Mytilus galloprovincialis MGAL_10B063927 (Glycerol-3-phosphate dehydrogenase) [A0A8B6FJG6]

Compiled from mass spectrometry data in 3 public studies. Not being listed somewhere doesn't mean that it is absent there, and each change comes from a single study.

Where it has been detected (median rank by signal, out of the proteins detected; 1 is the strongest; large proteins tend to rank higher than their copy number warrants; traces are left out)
oocytes: #600 of 2700 (1 study)
gill: #720 of 3600 (1 study)
hemocytes: #700 of 1100 (1 study)